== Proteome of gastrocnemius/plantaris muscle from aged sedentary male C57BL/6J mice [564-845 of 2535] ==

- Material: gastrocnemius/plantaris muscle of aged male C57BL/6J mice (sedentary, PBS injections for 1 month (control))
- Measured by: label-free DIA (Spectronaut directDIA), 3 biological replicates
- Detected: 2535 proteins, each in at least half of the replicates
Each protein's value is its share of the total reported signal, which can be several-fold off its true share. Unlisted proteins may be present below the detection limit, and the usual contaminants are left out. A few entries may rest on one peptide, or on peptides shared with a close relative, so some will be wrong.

564. Camk2d | 76 ppm
565. Fbn1 | 76 ppm
566. Prkar2a | 76 ppm
567. Mug1 | 76 ppm
568. Sumo2/Sumo3 | 76 ppm
569. Rpn1 | 75 ppm
570. Ighg2b | 75 ppm
571. Stim1 | 75 ppm
572. Lamb1 | 75 ppm
573. Qdpr | 75 ppm
574. Ncl | 75 ppm
575. Coq9 | 75 ppm
576. Mapk12 | 74 ppm
577. Taldo1 | 74 ppm
578. Psmc3 | 74 ppm
579. Pfn2 | 74 ppm
580. Apeh | 74 ppm
581. Dars1 | 73 ppm
582. Arf1 | 73 ppm
583. Mpc2 | 73 ppm
584. Glrx3 | 73 ppm
585. Dusp3 | 73 ppm
586. Fbl | 73 ppm
587. Rps12 | 73 ppm
588. Pgd | 73 ppm
589. Cse1l | 72 ppm
590. Akr7a2 | 72 ppm
591. Orm1 | 72 ppm
592. Tigar | 71 ppm
593. Pcbp2 | 71 ppm
594. Dpysl2 | 71 ppm
595. Ndufa1 | 71 ppm
596. Psma6 | 71 ppm
597. Rab18 | 71 ppm
598. Glud1 | 70 ppm
599. Hnrnpk | 70 ppm
600. Rpl13a | 70 ppm
601. Plpbp | 70 ppm
602. Arpc4 | 70 ppm
603. Hnrnpa1 | 70 ppm
604. Rps8 | 69 ppm
605. Cavin2 | 69 ppm
606. Ufm1 | 68 ppm
607. Akr1a1 | 68 ppm
608. Tmem233 | 68 ppm
609. Rps5 | 68 ppm
610. Scp2 | 68 ppm
611. Rac1 | 68 ppm
612. Psmc1 | 68 ppm
613. Atl2 | 68 ppm
614. Eprs1 | 68 ppm
615. Eif4a2 | 67 ppm
616. Ndufs6 | 67 ppm
617. mt-Nd3 | 67 ppm
618. Psap | 66 ppm
619. Cuta | 66 ppm
620. Rad23b | 66 ppm
621. Hnrnpa3 | 66 ppm
622. Rpl7a | 65 ppm
623. Ppa1 | 65 ppm
624. Atox1 | 65 ppm
625. Txnl1 | 65 ppm
626. Rps20 | 64 ppm
627. Prx | 64 ppm
628. Dnajb5 | 64 ppm
629. Serbp1 | 64 ppm
630. Ube2l3 | 64 ppm
631. Acaa1a | 64 ppm
632. Gps1 | 64 ppm
633. Mapt | 64 ppm
634. Map2k6 | 64 ppm
635. Ptpa | 64 ppm
636. Pcbp1 | 64 ppm
637. Gsta4 | 64 ppm
638. Hagh | 64 ppm
639. Cyb5r1 | 63 ppm
640. Ppp1ca | 63 ppm
641. Rpl9 | 63 ppm
642. Cd36 | 63 ppm
643. Synpo | 63 ppm
644. Unc45b | 63 ppm
645. Psmb5 | 63 ppm
646. Ube2d1 | 63 ppm
647. mt-Co3 | 62 ppm
648. Asrgl1 | 62 ppm
649. Cct8 | 62 ppm
650. Mtnd5 | 62 ppm
651. Rpl35a | 62 ppm
652. Eef1b | 62 ppm
653. Atp1b2 | 62 ppm
654. Cyb5r3 | 61 ppm
655. Cct3 | 61 ppm
656. Lmnb1 | 61 ppm
657. Fxr1 | 61 ppm
658. Pafah1b1 | 61 ppm
659. Rps11 | 60 ppm
660. Paics | 60 ppm
661. Pdlim1 | 60 ppm
662. Tmed10 | 60 ppm
663. Mpc1 | 60 ppm
664. Oxsr1 | 60 ppm
665. Gpx3 | 60 ppm
666. Lap3 | 60 ppm
667. Dbi | 60 ppm
668. Cat | 60 ppm
669. Gpx1 | 60 ppm
670. Psmd6 | 59 ppm
671. Acadsb | 59 ppm
672. Trap1 | 59 ppm
673. Rpl24 | 59 ppm
674. Arl8b | 59 ppm
675. Tmem65 | 59 ppm
676. Tubb2a | 59 ppm
677. Clybl | 59 ppm
678. Ppp1cb | 59 ppm
679. C3 | 59 ppm
680. Tagln | 59 ppm
681. Fech | 58 ppm
682. Map2k1 | 58 ppm
683. Plin4 | 58 ppm
684. Cd81 | 58 ppm
685. Psmb1 | 58 ppm
686. Fkbp2 | 58 ppm
687. Dnaja2 | 58 ppm
688. Tars3 | 58 ppm
689. Rab5a | 57 ppm
690. Rpl27 | 57 ppm
691. Aldh1a1 | 57 ppm
692. Pcmt1 | 57 ppm
693. Cbr4 | 57 ppm
694. Mcts1 | 57 ppm
695. Fbp2 | 57 ppm
696. Serpinc1 | 57 ppm
697. Capn2 | 57 ppm
698. Hacd1 | 57 ppm
699. Col15a1 | 57 ppm
700. Tmem182 | 57 ppm
701. Mypn | 57 ppm
702. Cul5 | 56 ppm
703. Fsd2 | 56 ppm
704. Nap1l4 | 56 ppm
705. Sccpdh | 56 ppm
706. Prep | 56 ppm
707. Ddx3x | 56 ppm
708. Rab1a | 56 ppm
709. Pgls | 55 ppm
710. Atic | 55 ppm
711. Cct4 | 55 ppm
712. Nars1 | 55 ppm
713. Cryz | 55 ppm
714. Tppp3 | 55 ppm
715. Psmc2 | 55 ppm
716. Sorbs2 | 54 ppm
717. Tmem38b | 54 ppm
718. Yars1 | 54 ppm
719. Gsr | 54 ppm
720. Ube2k | 54 ppm
721. Cnih4 | 54 ppm
722. Cox6a2 | 54 ppm
723. Cct6a | 54 ppm
724. Gars1 | 54 ppm
725. Rpl30 | 54 ppm
726. Septin7 | 54 ppm
727. Ndufb9 | 54 ppm
728. Hsd17b4 | 54 ppm
729. C1qbp | 54 ppm
730. Sptb | 54 ppm
731. Cd9 | 54 ppm
732. Lrpprc | 54 ppm
733. Fgb | 54 ppm
734. Serpinf1 | 53 ppm
735. Eif2s1 | 53 ppm
736. Otub1 | 53 ppm
737. Sec61b | 53 ppm
738. Hspa4 | 53 ppm
739. Serpina1e | 53 ppm
740. Ina | 53 ppm
741. Timm13 | 53 ppm
742. Maob | 53 ppm
743. Ces1c | 52 ppm
744. Sgcd | 52 ppm
745. Fus | 52 ppm
746. Rps23 | 52 ppm
747. Itpa | 52 ppm
748. Eml2 | 52 ppm
749. Snx27 | 52 ppm
750. Acyp1 | 52 ppm
751. Rpl4 | 51 ppm
752. Eif3j1 | 51 ppm
753. Sntb1 | 51 ppm
754. Uchl1 | 51 ppm
755. Thbs1 | 51 ppm
756. Rpl10a | 51 ppm
757. Mpi | 51 ppm
758. Ppid | 51 ppm
759. Sptan1 | 51 ppm
760. Cox7c | 50 ppm
761. Rhoa | 50 ppm
762. Lta4h | 50 ppm
763. Rab5c | 50 ppm
764. Psmd11 | 50 ppm
765. Cdnf | 50 ppm
766. Rab2a | 50 ppm
767. Psma1 | 50 ppm
768. Ppp2r2a | 50 ppm
769. Rps24 | 50 ppm
770. Sacm1l | 50 ppm
771. Psma5 | 50 ppm
772. Gpt | 49 ppm
773. Ensa | 49 ppm
774. Msrb3 | 49 ppm
775. Tpp2 | 49 ppm
776. Tuba3a | 49 ppm
777. Rpl17 | 49 ppm
778. Vps35 | 49 ppm
779. Tcp1 | 49 ppm
780. Glod4 | 49 ppm
781. Ppp1r7 | 49 ppm
782. Hnrnpu | 49 ppm
783. Rpl34 | 49 ppm
784. Mccc1 | 49 ppm
785. Hibch | 48 ppm
786. Wars1 | 48 ppm
787. Rpl31 | 48 ppm
788. Tmem11 | 48 ppm
789. Capns1 | 48 ppm
790. Dusp23 | 48 ppm
791. Nqo2 | 48 ppm
792. Eif4g1 | 48 ppm
793. Tagln2 | 48 ppm
794. Hdgf | 48 ppm
795. Arpc1b | 48 ppm
796. Ywhaq | 48 ppm
797. Acad10 | 47 ppm
798. Thbs4 | 47 ppm
799. Aimp1 | 47 ppm
800. Cct7 | 47 ppm
801. Grb2 | 47 ppm
802. Dynll2 | 47 ppm
803. Comt | 47 ppm
804. Rps7 | 47 ppm
805. Agpat3 | 47 ppm
806. Cma1 | 47 ppm
807. Sptbn1 | 47 ppm
808. Mrpl23 | 47 ppm
809. Psmd13 | 47 ppm
810. Ankrd2 | 47 ppm
811. Syncrip | 47 ppm
812. Srsf3 | 47 ppm
813. Ufc1 | 46 ppm
814. Dync1h1 | 46 ppm
815. Psmd1 | 46 ppm
816. Pdap1 | 46 ppm
817. Mvp | 46 ppm
818. Pon3 | 46 ppm
819. Lonp1 | 46 ppm
820. Tmem167a | 46 ppm
821. Nebl | 46 ppm
822. Actr1a | 46 ppm
823. Pdp1 | 46 ppm
824. Hsp90aa1 | 46 ppm
825. Kng1 | 46 ppm
826. Ddt | 46 ppm
827. Prmt1 | 46 ppm
828. Hyou1 | 46 ppm
829. Gnas | 46 ppm
830. Rplp0 | 46 ppm
831. Sms | 45 ppm
832. Msn | 45 ppm
833. Idh1 | 45 ppm
834. Tubb5 | 45 ppm
835. Dag1 | 45 ppm
836. Tfam | 45 ppm
837. Myo1c | 45 ppm
838. Eif4b | 45 ppm
839. Nexn | 45 ppm
840. Rps10 | 45 ppm
841. Ddost | 45 ppm
842. Rab7a | 45 ppm
843. Ca2 | 45 ppm
844. Mapk1 | 45 ppm
845. Rras | 44 ppm